== Canis lupus DAZAP1 (DAZ associated protein 1) ==

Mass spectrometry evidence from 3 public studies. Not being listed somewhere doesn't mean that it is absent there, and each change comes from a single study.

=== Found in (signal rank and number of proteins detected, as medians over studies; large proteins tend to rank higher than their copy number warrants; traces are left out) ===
- endothelial colony-forming cells: rank 1200 of 7200 (1 study)

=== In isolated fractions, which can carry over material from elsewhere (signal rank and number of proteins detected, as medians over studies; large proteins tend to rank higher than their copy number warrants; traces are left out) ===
- dog uterine stromal cells, extracellular vesicles: rank 440 of 2200 (1 study)
- jejunum, mucus: rank 930 of 3500 (1 study)
- ileum, mucus: rank 940 of 3100 (1 study)